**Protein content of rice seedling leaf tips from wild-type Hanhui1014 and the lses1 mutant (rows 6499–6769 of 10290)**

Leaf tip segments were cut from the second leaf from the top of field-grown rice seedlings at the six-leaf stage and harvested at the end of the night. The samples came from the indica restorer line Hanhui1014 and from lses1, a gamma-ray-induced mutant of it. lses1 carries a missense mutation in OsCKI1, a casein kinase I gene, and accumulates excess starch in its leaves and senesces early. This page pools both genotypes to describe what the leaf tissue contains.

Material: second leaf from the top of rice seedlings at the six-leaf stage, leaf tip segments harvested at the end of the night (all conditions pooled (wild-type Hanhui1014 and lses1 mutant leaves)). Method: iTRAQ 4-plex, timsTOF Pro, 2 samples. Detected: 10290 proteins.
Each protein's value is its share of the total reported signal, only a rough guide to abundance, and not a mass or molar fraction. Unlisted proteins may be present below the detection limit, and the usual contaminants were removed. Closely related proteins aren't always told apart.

6499. Sucrose synthase (A0A0E0GNW4)	12 ppm
6500. Chitinase (Q8GZT6)	12 ppm
6501. Chitinase 2 putative expressed (Rcb4)	12 ppm
6502. GH18 domain-containing protein (A0A0E0IS40)	12 ppm
6503. Os10g0416100 protein (Os10g0416100)	12 ppm
6504. eIF-(iso)4F 25 kDa subunit (A0A0E0IT81)	12 ppm
6505. Eukaryotic translation initiation factor isoform 4E-2 (Os10g0467600)	12 ppm
6506. eIF-(iso)4F 25 kDa subunit (OsI_33962)	12 ppm
6507. glucan endo-1,3-beta-D-glucosidase (A0A0E0GNR2)	12 ppm
6508. glucan endo-1,3-beta-D-glucosidase (OsI_11921)	12 ppm
6509. Ubiquitin carboxyl-terminal hydrolase (A0A0E0GF14)	12 ppm
6510. Ubiquitin carboxyl-terminal hydrolase (Os02g0822200)	12 ppm
6511. Ubiquitin carboxyl-terminal hydrolase (B7E2T1)	12 ppm
6512. Ubiquitin carboxyl-terminal hydrolase (P0474F11.34-1)	12 ppm
6513. Ubiquitin carboxyl-terminal hydrolase (OsI_09494)	12 ppm
6514. Uncharacterized protein (A0A0E0GGS1)	12 ppm
6515. Uncharacterized protein (OsI_10009)	12 ppm
6516. Os03g0146000 protein (Os03g0146000)	12 ppm
6517. HMA domain-containing protein (OsJ_11098)	12 ppm
6518. Grain calcium and strontium content 1 (OsI_11856)	12 ppm
6519. Heavy metal-associated domain containing protein expressed (LOC_Os03g27040)	12 ppm
6520. Os02g0662100 protein (Os02g0662100)	12 ppm
6521. Bifunctional inhibitor/plant lipid transfer protein/seed storage helical domain-containing protein (OsI_08367)	12 ppm
6522. Bifunctional inhibitor/plant lipid transfer protein/seed storage helical domain-containing protein (A0A0E0GAS5)	12 ppm
6523. Metallo-beta-lactamase domain-containing protein (A0A0E0ILE8)	12 ppm
6524. Hydroxycinnamoyltransferase 1 (HCT1)	12 ppm
6525. Uncharacterized protein (OsI_16514)	12 ppm
6526. Uncharacterized protein (A0A0E0H2S4)	12 ppm
6527. H0711G06.15 protein (H0711G06.15)	12 ppm
6528. 60S ribosomal protein L21 (A0A0E0IT66)	12 ppm
6529. Putative plastid protein (OSJNBa0019F11.29-2)	12 ppm
6530. Uncharacterized protein (OsI_18571)	12 ppm
6531. Uncharacterized protein (OSJNBb0099P06.3)	12 ppm
6532. Uncharacterized protein (A0A0E0HA02)	12 ppm
6533. Uncharacterized protein (A0A0E0HA03)	12 ppm
6534. Uncharacterized protein (A0A0E0HA01)	12 ppm
6535. Uncharacterized protein (OsJ_17222)	12 ppm
6536. Os05g0162200 protein (Os05g0162200)	12 ppm
6537. Os01g0151400 protein (Os01g0151400)	12 ppm
6538. Putative gamma-glutamyl transpeptidase (P0009G03.19)	12 ppm
6539. Gamma-glutamyl transferase (A0A0E0FGA2)	12 ppm
6540. 4-hydroxy-4-methyl-2-oxoglutarate aldolase (A0A0E0FSG7)	12 ppm
6541. Os02g0135800 protein (Os02g0135800)	12 ppm
6542. Uncharacterized protein (A0A0E0G0S7)	12 ppm
6543. Uncharacterized protein (OsI_05762)	12 ppm
6544. Sec13p (SEC13)	12 ppm
6545. Methyltransferase type 11 domain-containing protein (OsJ_25422)	12 ppm
6546. Ribosomal protein L30 ferredoxin-like fold domain-containing protein (A0A0E0I8R0)	12 ppm
6547. Os08g0234000 protein (Os08g0234000)	12 ppm
6548. Uncharacterized protein (OsI_28337)	12 ppm
6549. Uncharacterized protein (OsJ_26511)	12 ppm
6550. Single-stranded DNA binding protein Ssb-like OB fold domain-containing protein (OsI_18077)	12 ppm
6551. Single-stranded DNA binding protein Ssb-like OB fold domain-containing protein (A0A0E0H882)	12 ppm
6552. Os05g0100800 protein (Os05g0100800)	12 ppm
6553. aspartyl aminopeptidase (OsI_05355)	12 ppm
6554. Cytochrome P450 (OsJ_22113)	12 ppm
6555. Os06g0641500 protein (Os06g0641500)	12 ppm
6556. Putative cytochrome P450 (P0458E02.39)	12 ppm
6557. PRA1 family protein (OSJNBa0094F01.3)	12 ppm
6558. PRA1 family protein (OsI_13910)	12 ppm
6559. PRA1 family protein (A0A0E0GUZ7)	12 ppm
6560. Uncharacterized protein (A0A0E0IDL5)	12 ppm
6561. non-specific serine/threonine protein kinase (A0A0E0H101)	12 ppm
6562. AAA+ ATPase domain-containing protein (A0A0E0GL97)	12 ppm
6563. 26S protease regulatory subunit 4 putative expressed (OsRPT2b)	12 ppm
6564. AAA+ ATPase domain-containing protein (A0A0E0GL96)	12 ppm
6565. AAA+ ATPase domain-containing protein (OsJ_10505)	12 ppm
6566. Ubiquinol-cytochrome c reductase complex 6.7 kDa protein (OsI_27348)	12 ppm
6567. Ubiquinol-cytochrome c reductase complex 6.7 kDa protein (A0A0E0I5R0)	12 ppm
6568. Os07g0680300 protein (Os07g0680300)	12 ppm
6569. Uncharacterized protein (A0A0E0HH20)	12 ppm
6570. Uncharacterized protein (OsI_20689)	12 ppm
6571. 60S ribosomal protein L18a (Os05g0565000)	12 ppm
6572. 60S ribosomal protein L18a (OsI_20997)	12 ppm
6573. RCK N-terminal domain-containing protein (A0A0E0GH60)	12 ppm
6574. RCK N-terminal domain-containing protein (A0A0E0GH61)	12 ppm
6575. RCK N-terminal domain-containing protein (OsI_10131)	12 ppm
6576. Expressed protein (Os03g0163100)	12 ppm
6577. RCK N-terminal domain-containing protein (A0A0E0GH64)	12 ppm
6578. RCK N-terminal domain-containing protein (OJ1607A12.6)	12 ppm
6579. UspA domain-containing protein (A0A0E0GD96)	12 ppm
6580. UspA domain-containing protein (A0A0E0GD95)	12 ppm
6581. Os02g0760500 protein (Os02g0760500)	12 ppm
6582. UspA domain-containing protein (OsI_09021)	12 ppm
6583. Pyruvate kinase (A0A0E0IWT0)	12 ppm
6584. Pyruvate kinase (A0A0E0IWS9)	12 ppm
6585. Glutathione S-transferase GSTU6 putative expressed (Os10g0529700)	12 ppm
6586. GH16 domain-containing protein (A0A0E0IK38)	12 ppm
6587. Glycosyl hydrolases family 16 protein expressed (Os03g0117300)	12 ppm
6588. GH16 domain-containing protein (OsI_09745)	12 ppm
6589. OSJNBa0041A02.8 protein (OsJ_16041)	12 ppm
6590. B0403H10-OSIGBa0105A11.14 protein (B0403H10-OSIGBa0105A11.14)	12 ppm
6591. MORF/ORRM1/DAG-like MORF domain-containing protein (OsI_17265)	12 ppm
6592. Putative hydroxymethylglutaryl-CoA lyase (P0667A10.7)	12 ppm
6593. hydroxymethylglutaryl-CoA lyase (OsI_01328)	12 ppm
6594. hydroxymethylglutaryl-CoA lyase (A0A0E0FJW7)	12 ppm
6595. Os01g0269000 protein (Os01g0269000)	12 ppm
6596. Cytochrome b561 domain-containing protein (OsI_08240)	12 ppm
6597. Cytochrome b561 domain-containing protein (A0A0E0GAC0)	12 ppm
6598. Os02g0642300 protein (Os02g0642300)	12 ppm
6599. EF hand family protein expressed (Os10g0476600)	12 ppm
6600. EF-hand domain-containing protein (OsI_34023)	12 ppm
6601. EF-hand domain-containing protein (OSJNBa0026O12.1)	12 ppm
6602. EF-hand domain-containing protein (A0A0E0ITZ1)	12 ppm
6603. Uncharacterized protein (OsJ_07974)	12 ppm
6604. Uncharacterized protein (OsI_08530)	12 ppm
6605. NAD-dependent epimerase/dehydratase domain-containing protein (A0A0E0ILM2)	12 ppm
6606. Beta-glucosidase 8 (BGLU8)	12 ppm
6607. beta-glucosidase (OsI_13187)	12 ppm
6608. beta-glucosidase (A0A0E0GSG5)	12 ppm
6609. Expressed protein (LOC_Os10g38970)	12 ppm
6610. PPPDE domain-containing protein (A0A0E0IVH0)	12 ppm
6611. PPPDE domain-containing protein (OsI_34457)	12 ppm
6612. Glycine zipper 2TM domain-containing protein (OsI_27576)	12 ppm
6613. Glycine zipper 2TM domain-containing protein (A0A0E0I6J1)	12 ppm
6614. Succinate dehydrogenase subunit 6, mitochondrial (SDH6)	12 ppm
6615. TOG domain-containing protein (OsI_14114)	12 ppm
6616. Armadillo/beta-catenin-like repeat family protein expressed (OSJNBb0081B07.19)	12 ppm
6617. TOG domain-containing protein (A0A0E0GVQ8)	12 ppm
6618. Os01g0967900 protein (Os01g0967900)	12 ppm
6619. aspartyl aminopeptidase (A0A0E0FZE4)	12 ppm
6620. Os08g0224200 protein (OJ1006_H01.121)	12 ppm
6621. YTH domain-containing family protein (OsI_28280)	12 ppm
6622. YTH domain-containing family protein (A0A0E0I704)	12 ppm
6623. Os08g0224200 protein (Os08g0224200)	12 ppm
6624. TLDc domain-containing protein (A0A0E0H734)	12 ppm
6625. TLDc domain-containing protein (OsI_17800)	12 ppm
6626. OSIGBa0099L20.7 protein (OSIGBa0099L20.7)	12 ppm
6627. OSJNBa0084K01.19 protein (Os04g0663700)	12 ppm
6628. Polygalacturonase (OsJ_19406)	12 ppm
6629. Os05g0542900 protein (Os05g0542900)	12 ppm
6630. Polygalacturonase (A0A0E0HHL2)	12 ppm
6631. Polygalacturonase (OsI_20839)	12 ppm
6632. Ketoreductase domain-containing protein (OsI_33875)	12 ppm
6633. Ketoreductase domain-containing protein (A0A0E0ISV2)	12 ppm
6634. NAD dependent epimerase/dehydratase family protein expressed (Os10g0456100)	12 ppm
6635. Actin-related protein 5 (OsJ_00339)	12 ppm
6636. Actin-related protein 5 (OsI_00360)	12 ppm
6637. Os01g0144340 protein (Os01g0144340)	12 ppm
6638. Sugar phosphate transporter domain-containing protein (A0A0E0IHM0)	12 ppm
6639. Phosphoenolpyruvate/phosphate translocator 1, chloroplastic (PPT1)	12 ppm
6640. Sugar phosphate transporter domain-containing protein (OsI_30778)	12 ppm
6641. CRAL-TRIO domain-containing protein (OsI_08963)	12 ppm
6642. CRAL-TRIO domain-containing protein (A0A0E0HL48)	12 ppm
6643. Os02g0752000 protein (Os02g0752000)	12 ppm
6644. Alcohol dehydrogenase-like 6 (OsI_08208)	12 ppm
6645. Cinnamyl-alcohol dehydrogenase (A0A0E0GA78)	12 ppm
6646. Enoyl reductase (ER) domain-containing protein (A0A0E0GA76)	12 ppm
6647. BZIP domain-containing protein (OsI_37568)	11 ppm
6648. BZIP transcriptional activator RSG putative expressed (LOC_Os12g06520)	11 ppm
6649. BZIP domain-containing protein (A0A0E0J737)	11 ppm
6650. BZIP-like protein (LOC_Os11g06170)	11 ppm
6651. BZIP domain-containing protein (OsJ_33059)	11 ppm
6652. BZIP domain-containing protein (A0A0E0IYL3)	11 ppm
6653. Uncharacterized protein (OsI_35211)	11 ppm
6654. Pectate lyase superfamily protein domain-containing protein (A0A0E0GW22)	11 ppm
6655. Glycoside hydrolase family 28 protein putative expressed (LOC_Os03g61800)	11 ppm
6656. Polygalacturonase (OsI_14200)	11 ppm
6657. Pectate lyase superfamily protein domain-containing protein (A0A0E0GW23)	11 ppm
6658. Enoyl reductase (ER) domain-containing protein (A0A0E0FWU5)	11 ppm
6659. Protein kinase domain-containing protein (OsI_04827)	11 ppm
6660. ABC1-like (P0551C06.44-1)	11 ppm
6661. ABC transporter-like protein (B1065G12.32)	11 ppm
6662. ABC1 atypical kinase-like domain-containing protein (A0A0E0FX77)	11 ppm
6663. Pyrroline-5-carboxylate reductase (A0A0E0FYS0)	11 ppm
6664. Pyrroline-5-carboxylate reductase (P0466H10.37-1)	11 ppm
6665. Pyrroline-5-carboxylate reductase (Os01g0948400)	11 ppm
6666. Pyrroline-5-carboxylate reductase (OsI_05190)	11 ppm
6667. Os01g0946600 protein (Os01g0946600)	11 ppm
6668. Os05g0445500 protein (Os05g0445500)	11 ppm
6669. 60S acidic ribosomal protein p2b (A6MZN1)	11 ppm
6670. Uncharacterized protein (A0A0E0HF91)	11 ppm
6671. Uncharacterized protein (A0A0E0HF90)	11 ppm
6672. Uncharacterized protein (OsI_20141)	11 ppm
6673. Uncharacterized protein (OsJ_18721)	11 ppm
6674. Uncharacterized protein (A0A0E0JCS5)	11 ppm
6675. Uncharacterized protein (OsJ_36965)	11 ppm
6676. Uncharacterized protein (OsI_39224)	11 ppm
6677. Ras-related protein Rab5A (RAB5A)	11 ppm
6678. NAD-dependent epimerase/dehydratase domain-containing protein (OsI_14080)	11 ppm
6679. NAD-dependent epimerase/dehydratase domain-containing protein (OsJ_13122)	11 ppm
6680. NAD dependent epimerase/dehydratase family protein expressed (OJ1754_E06.1)	11 ppm
6681. Os09g0109800 protein (Os09g0109800)	11 ppm
6682. Putative Na+/H+ antiporter (P0501E09.36-2)	11 ppm
6683. Citrate transporter-like domain-containing protein (A0A0E0IG52)	11 ppm
6684. Citrate transporter-like domain-containing protein (OsI_30373)	11 ppm
6685. Citrate transporter-like domain-containing protein (OsJ_28364)	11 ppm
6686. Os09g0109800 protein (P0501E09.36-1)	11 ppm
6687. Citrate transporter-like domain-containing protein (A0A0E0IG53)	11 ppm
6688. Citrate transporter-like domain-containing protein (A0A0E0IG54)	11 ppm
6689. E2 ubiquitin-conjugating enzyme (A0A0E0FFM8)	11 ppm
6690. Os01g0125900 protein (Os01g0125900)	11 ppm
6691. p0044F08.17 protein (P0044F08.17)	11 ppm
6692. UBC core domain-containing protein (OsI_00213)	11 ppm
6693. UBC core domain-containing protein (OsJ_00211)	11 ppm
6694. Beta-glucosidase (OsI_19808)	11 ppm
6695. Beta-glucosidase 19 (BGLU19)	11 ppm
6696. Beta-glucosidase (OsJ_18257)	11 ppm
6697. Putative sulfate transporter ATST1 (OJ1607A12.21)	11 ppm
6698. STAS domain-containing protein (A0A0E0GH44)	11 ppm
6699. STAS domain-containing protein (OsI_10116)	11 ppm
6700. Os03g0161200 protein (LOC_Os03g06520)	11 ppm
6701. Os03g0161200 protein (Os03g0161200)	11 ppm
6702. Os06g0107100 protein (P0644B06.44-1)	11 ppm
6703. OSJNBa0091D06.12 protein (OSJNBa0091D06.12)	11 ppm
6704. Gnk2-homologous domain-containing protein (OsI_16796)	11 ppm
6705. Os04g0537800 protein (Os04g0537800)	11 ppm
6706. Gnk2-homologous domain-containing protein (A0A0E0H3M0)	11 ppm
6707. Coatomer subunit epsilon (OsI_17362)	11 ppm
6708. Coatomer subunit epsilon (A0A0E0H5V1)	11 ppm
6709. Coatomer subunit epsilon-1 (COPE1)	11 ppm
6710. FAS1 domain-containing protein (A0A0E0FQQ9)	11 ppm
6711. FAS1 domain-containing protein (OsI_03200)	11 ppm
6712. FAS1 domain-containing protein (OsJ_02950)	11 ppm
6713. Arabinogalactan protein-like (Os01g0668100)	11 ppm
6714. TOG domain-containing protein (A0A0E0GSD7)	11 ppm
6715. TOG domain-containing protein (OsI_13167)	11 ppm
6716. HEAT repeat family protein expressed (LOC_Os03g49420)	11 ppm
6717. HEAT repeat putative (Q53RB7)	11 ppm
6718. Os03g0701000 protein (Os03g0701000)	11 ppm
6719. TOG domain-containing protein (OsJ_12243)	11 ppm
6720. CASP-like protein 2D1 (Os02g0219900)	11 ppm
6721. CASP-like protein 2D1 (OsI_06397)	11 ppm
6722. NAD-dependent epimerase/dehydratase domain-containing protein (OsI_38123)	11 ppm
6723. CRAL-TRIO domain-containing protein (A0A0E0HTB2)	11 ppm
6724. CRAL-TRIO domain-containing protein (OsI_23652)	11 ppm
6725. Citrate transporter-like domain-containing protein (A0A0E0ISQ6)	11 ppm
6726. Os10g0447900 protein (Os10g0447900)	11 ppm
6727. Citrate transporter-like domain-containing protein (OsI_33828)	11 ppm
6728. Scaffold protein Nfu/NifU N-terminal domain-containing protein (OsI_18522)	11 ppm
6729. Os05g0155300 protein (Os05g0155300)	11 ppm
6730. Scaffold protein Nfu/NifU N-terminal domain-containing protein (A0A0E0H9T6)	11 ppm
6731. Uncharacterized protein (OsI_25194)	11 ppm
6732. Os07g0189700 protein (Os07g0189700)	11 ppm
6733. Uncharacterized protein (A0A0E0HXP7)	11 ppm
6734. Isopropylmalate dehydrogenase-like domain-containing protein (A0A0E0G998)	11 ppm
6735. Isopropylmalate dehydrogenase-like domain-containing protein (OsJ_07363)	11 ppm
6736. NAD-dependent isocitrate dehydrogenase c (OsIDHc)	11 ppm
6737. Alpha-N-acetylglucosaminidase (OsI_17702)	11 ppm
6738. Os09g0530300 protein (Os09g0530300)	11 ppm
6739. Uncharacterized protein (OsJ_30100)	11 ppm
6740. Endoglucanase (A0A0E0IMQ8)	11 ppm
6741. Uncharacterized protein (OsI_32135)	11 ppm
6742. Abscisic stress ripening protein 2 (A6N0H8)	11 ppm
6743. Abscisic stress-ripening protein 5 (ASR5)	11 ppm
6744. Abscisic stress ripening (A0A0E0IYP5)	11 ppm
6745. ATP synthase subunit beta (OSJNBa0044P19.19)	11 ppm
6746. FAD dependent oxidoreductase domain-containing protein (A0A0E0ILR5)	11 ppm
6747. FAD dependent oxidoreductase domain-containing protein (OsI_31904)	11 ppm
6748. Os09g0498500 protein (Os09g0498500)	11 ppm
6749. Probable protein phosphatase 2C 1 (Os01g0164600)	11 ppm
6750. Os11g0644600 protein (Os11g0644600)	11 ppm
6751. Uncharacterized protein (A0A0E0J4Y2)	11 ppm
6752. Transcription initiation factor IIA subunit 2 (xa5)	11 ppm
6753. Transcription initiation factor IIA subunit 2 (TFIIAy)	11 ppm
6754. Transcription initiation factor IIA subunit 2 (OsI_18140)	11 ppm
6755. Transcription initiation factor IIA subunit 2 (psaJ)	11 ppm
6756. Branched-chain-amino-acid aminotransferase (OsJ_10024)	11 ppm
6757. Branched-chain-amino-acid aminotransferase (LOC_Os03g12890)	11 ppm
6758. Branched-chain-amino-acid aminotransferase (OJ1781E12.10)	11 ppm
6759. Branched-chain-amino-acid aminotransferase (OsI_10629)	11 ppm
6760. Branched-chain-amino-acid aminotransferase (A0A0E0GEI2)	11 ppm
6761. Small ubiquitin-related modifier (A0A0E0FXN0)	11 ppm
6762. Small ubiquitin-related modifier 1 (SUMO1)	11 ppm
6763. Small ubiquitin-related modifier (OsI_04943)	11 ppm
6764. Malic enzyme (A0A0E0FHD9)	11 ppm
6765. Malic enzyme (V5K4E6)	11 ppm
6766. NADP-dependent malic enzyme, chloroplastic (ME6)	11 ppm
6767. Malic enzyme (A0A0E0FHD8)	11 ppm
6768. Malic enzyme (OsI_00711)	11 ppm
6769. HMA domain-containing protein (OsI_29667)	11 ppm